## Chlorocebus sabaeus CYFIP2 (Cytoplasmic FMR1-interacting protein)

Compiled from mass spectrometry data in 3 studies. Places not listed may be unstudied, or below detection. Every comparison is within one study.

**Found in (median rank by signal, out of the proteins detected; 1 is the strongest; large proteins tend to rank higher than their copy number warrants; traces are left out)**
- Vero E6 cells; #3000 of 6100 (1 study)
- Vero E6 cells (Chlorocebus sabaeus with Severe acute respiratory syndrome coronavirus 2); #3000 of 5200 (2 studies, 2900 to 3000)
- COS-7 cells; #4500 of 7900 (1 study)